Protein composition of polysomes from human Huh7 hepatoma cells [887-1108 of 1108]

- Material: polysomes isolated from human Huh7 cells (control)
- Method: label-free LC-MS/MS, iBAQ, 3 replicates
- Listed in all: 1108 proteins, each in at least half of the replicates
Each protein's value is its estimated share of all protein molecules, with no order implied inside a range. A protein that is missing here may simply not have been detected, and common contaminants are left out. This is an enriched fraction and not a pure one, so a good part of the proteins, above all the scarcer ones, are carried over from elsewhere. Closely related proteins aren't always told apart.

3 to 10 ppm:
Gene name	Known location
AAAS	nucleus and nuclear pore complex
AARS1/PCYT1A	cytoplasm and nucleus
ABCF1	cytoplasm and nucleus
ACADM/PIM1	mitochondrion
ACIN1	nucleus and nucleoplasm
AGPAT2	endoplasmic reticulum
AGRN/PLOD2	secreted and extracellular space
ANAPC7	cytoplasm and cytoskeleton
ANXA6	cytoplasm and melanosome
AP1G1	Golgi and cytoplasmic vesicle
AP2A1	cell membrane and membrane
AP3D1	cytoplasm and Golgi
APOE	secreted and extracellular space
ASIP	secreted
ATP2B1	cell membrane and basolateral cell membrane
ATP6V0A1	cytoplasmic vesicle and clathrin-coated vesicle membrane
ATR	nucleus and chromosome
ATXN10	cytoplasm and perinuclear region
BCAM	cell membrane
BOP1	nucleus and nucleolus
BUB1B	cytoplasm and nucleus
CA9	nucleus and nucleolus
CALB1/MYL1/MYL3	
CASC3	cytoplasm and perinuclear region
CDH2	cell membrane and sarcolemma
CDK5RAP3	endoplasmic reticulum and cytoplasm
CEACAM1	cell membrane and lateral cell membrane
CHMP1A	cytoplasm and endosome membrane
CLPB	mitochondrion
CMPK1	nucleus and cytoplasm
CNPY2	endoplasmic reticulum
CPNE3	nucleus and cytoplasm
CTNNB1	cytoplasm and nucleus
CTSD	lysosome and melanosome
CTTN	cytoplasm and cytoskeleton
DDX17	nucleus and nucleolus
DDX23	nucleus and chromosome
DDX31	nucleus and nucleolus
DDX50	nucleus and nucleolus
DHX15	nucleus and nucleolus
DHX29	cytoplasm
DHX57	
DKC1	nucleus and nucleolus
DLD/PDGFRB	mitochondrion and nucleus
DPP4	secreted and cell membrane
DPYSL2	cytoplasm and cytosol
DSP	cell junction and desmosome
EDA2R	membrane
EGFR	cell membrane and endoplasmic reticulum
EIF2S2	cytoplasm and cytosol
EIF4H	cytoplasm and perinuclear region
EMC1	endoplasmic reticulum
EMC9/MRPL11	endoplasmic reticulum
EPB41L5	cytoplasm and cell junction
EPHA2	cell membrane and cell projection
EPPK1	cytoplasm and cytoskeleton
FARSA	cytoplasm
GEMIN4	cytoplasm and nucleus
GIGYF2	
GOLPH3	Golgi and mitochondrion
GORASP2	Golgi and endoplasmic reticulum
GPC3	cell membrane
GRHPR	
GTF3A	nucleus
HADHB/MFAP4	mitochondrion and endoplasmic reticulum
HBQ1/ACAA1	
HDGF	nucleus and cytoplasm
HNRNPA3	nucleus
HNRNPUL2	nucleus
HSD17B10	mitochondrion
HSD17B4	peroxisome
INKA1	nucleus and cytoplasm
IPO4	cytoplasm and nucleus
IQGAP3	
JPT2	cytoplasm and nucleus
KLHL9/LARS1	
KPNA4	cytoplasm and nucleus
LAMB1	secreted and extracellular space
LAMTOR5	lysosome and cytoplasm
LMAN1	endoplasmic reticulum and Golgi
LPGAT1	endoplasmic reticulum
LSG1	cytoplasm and endoplasmic reticulum
MKI67	chromosome and nucleus
MTA2	nucleus
MVP	cytoplasm and nucleus
NHERF1	cytoplasm and apical cell membrane
NR2C1	nucleus and pml body
NSUN2	nucleus and nucleolus
NUDC	cytoplasm and cytoskeleton
NUP188	nucleus and nuclear pore complex
NUP214	nucleus and nuclear pore complex
PCYOX1	lysosome
PDLIM5	postsynaptic density and presynapse
PELO	cytoplasm
PGD/RND2	cytoplasm
PLIN3	lipid droplet and endosome membrane
POM121/POM121C/POMZP3	nucleus and nuclear pore complex
PPA1	cytoplasm
PPIB	virion and endoplasmic reticulum
PRDX6	cytoplasm and lysosome
PSMB1	cytoplasm and nucleus
PSMC6	cytoplasm and nucleus
PSMD11	nucleus and cytoplasm
PSMD2	
PUF60	nucleus
RAP1B/RAP1BL/RAP1A	cell membrane and cytoplasm
RFC1	nucleus
RTRAF	nucleus and cytoplasm
SEC16A	endoplasmic reticulum and Golgi
SF3A3	nucleus
SMARCB1	nucleus
SMARCC1	nucleus and cytoplasm
SMC4	nucleus and cytoplasm
SPON1/MCCC2	secreted and extracellular space
SSRP1	nucleus and nucleolus
SUN2	nucleus and endosome membrane
TBCA	cytoplasm and cytoskeleton
TBL2	
TEX10	nucleus and nucleoplasm
THOC5	nucleus and cytoplasm
TRAF1	
TTN	cytoplasm and nucleus
TWF1	cytoplasm and cytoskeleton
TXNDC5	endoplasmic reticulum
TXNL1	cytoplasm and nucleus
U2AF1/SPTBN1	nucleus
UBAP2L	nucleus and chromosome
UBE2L3	nucleus and cytoplasm
UBQLN4/UBQLN1	nucleus and cytoplasm
UBR4	cytoplasm and cytoskeleton
USP39	nucleus
VPS53	Golgi and endosome membrane
VRK2	cytoplasm and endoplasmic reticulum
YWHAQ	cytoplasm
ZNF341	nucleus

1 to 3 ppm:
Symbol	Known location
ABCE1	cytoplasm and mitochondrion
AK2/GALC	mitochondrion
AP3B1	cytoplasmic vesicle and clathrin-coated vesicle membrane
BAZ1A	nucleus
BAZ1B	nucleus
BICD2	Golgi and cytoplasm
CAD	cytoplasm and nucleus
CALD1	cytoplasm and cytoskeleton
CHD4	nucleus and cytoplasm
CLPTM1	membrane
CNN3	
COL4A2	secreted and extracellular space
CSNK1D/IDH2	cytoplasm and nucleus
DDB1	cytoplasm and nucleus
DEK	nucleus
DMD	cell membrane and sarcolemma
DPP3	cytoplasm and cytosol
ELAC2	mitochondrion and nucleus
FAM83H	cytoplasm and cytoskeleton
FLNB	cytoplasm and cell cortex
FTSJ3	nucleus and nucleolus
FUBP1	nucleus
GFPT1	
GSTO1	cytoplasm and cytosol
GTF2I	cytoplasm and nucleus
GTF3C3	nucleus
HSDL2	peroxisome and mitochondrion
HUWE1	cytoplasm and nucleus
HYOU1	endoplasmic reticulum
IDH1	cytoplasm and cytosol
IPO11	cytoplasm and nucleus
JAM3	cell membrane and cell junction
KHSRP	nucleus and cytoplasm
KPNA3	cytoplasm and nucleus
LAMP1	lysosome and endosome membrane
LIFR	cell membrane and secreted
MAP4	cytoplasm and cytoskeleton
MDN1	nucleus and nucleolus
METTL15	mitochondrion
MIX23	
MTOR	lysosome and endoplasmic reticulum
MYH10	cell projection and lamellipodium
NDUFS2/RTN2	mitochondrion
NOC4L	nucleus and nucleolus
NOMO2/NOMO1/NOMO3	endoplasmic reticulum
ORC4	nucleus
PDS5A	nucleus
POP1	nucleus and nucleolus
PRKCH	cytoplasm
PSMA5	cytoplasm and nucleus
RAD23B	nucleus and cytoplasm
RANBP2	nucleus and nuclear pore complex
RDX	cell membrane and cytoplasm
RRP12	nucleus and nucleolus
SAMM50	mitochondrion and cytoplasm
SLC26A3/MDH2	apical cell membrane and membrane
SMARCA1	nucleus and chromosome
SMC1A	nucleus and chromosome
SMS	
STIP1	cytoplasm and nucleus
TALDO1	nucleus and cytoplasm
TCAF1	cell membrane
TCIRG1	membrane
TELO2	cytoplasm and membrane
THOC1	nucleus and nucleoplasm
TOM1	cytoplasm and endosome membrane
TOP2A	cytoplasm and nucleus
TTI1	cytoplasm
USP14	cytoplasm and cell membrane
VARS1	
VTA1	cytoplasm and endosome membrane
ZNF205	nucleus

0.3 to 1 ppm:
Gene	Known location
ABCB1	cell membrane and apical cell membrane
BAZ2A	nucleus and nucleolus
CISH	
CPSF1	nucleus and nucleoplasm
ESRP2	nucleus
FKBP4/PLOD1	cytoplasm and cytosol
GDI2	cytoplasm and membrane
INTS1	nucleus
NUP107	nucleus and nuclear pore complex
NUP155	nucleus and nuclear pore complex
RIF1	nucleus and chromosome
SUGT1	cytoplasm and nucleus
UBR5	nucleus and cytoplasm
UGGT1	endoplasmic reticulum
USP9X	cytoplasm and cytosol